## GNAO1, Guanine nucleotide-binding protein G(o) subunit alpha, Bos taurus [P08239]

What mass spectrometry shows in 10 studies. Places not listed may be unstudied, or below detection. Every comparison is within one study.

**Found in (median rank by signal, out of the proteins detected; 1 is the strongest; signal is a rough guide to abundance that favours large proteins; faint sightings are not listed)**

* cerebral cortex: #35 of 1200 (1 study)
* arcuate nucleus: #120 of 4300 (1 study)
* anterior pituitary: #280 of 3800 (1 study)
* milk somatic cells: #470 of 1500 (1 study)
* kidney: #3000 of 5200 (1 study)

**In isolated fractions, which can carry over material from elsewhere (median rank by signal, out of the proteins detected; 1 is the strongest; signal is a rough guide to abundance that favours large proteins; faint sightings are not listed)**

* retinal rod outer segment discs, soluble fraction: #23 of 140 (1 study)
* retinal rod outer segment discs, membranes: #43 of 380 (1 study)
* milk, extracellular vesicles: #120 of 490 (1 study)
* heart, mitochondria: #390 of 3500 (1 study)
* rod outer segments, membranes: #460 of 2900 (1 study)
* oviduct, decellularized extracellular matrix: #660 of 2500 (1 study)

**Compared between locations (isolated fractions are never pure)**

* endometrium vs oviduct — Bos taurus decellularized extracellular matrix — 5.3-fold lower (n=10)
* ovarian cortex vs ovarian medulla — Bos taurus decellularized extracellular matrix — 1.7-fold higher (n=10)